Mcm4 DNA helicase in Cricetulus griseus

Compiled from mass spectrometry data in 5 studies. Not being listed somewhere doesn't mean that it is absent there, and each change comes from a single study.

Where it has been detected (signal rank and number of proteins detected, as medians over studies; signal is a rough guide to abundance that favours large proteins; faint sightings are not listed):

- CHO-K1 cells | rank 170 of 3700 (4 studies, 110 to 460)
- CHO-K1GS cells | rank 260 of 4700 (1 study)
- CHO cells | rank 470 of 1100 (1 study)

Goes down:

- concentrated feed (hyperosmolality) vs control medium addition, day 8 [CHO DP-12 cells in fed-batch suspension culture, day 8]: 2.3-fold (n=4)
- day 7 vs day 3 of fed-batch cultivation [CHO-K1 cells from 2 L bioreactor fed-batch cultivations]: 2.2-fold (n=3)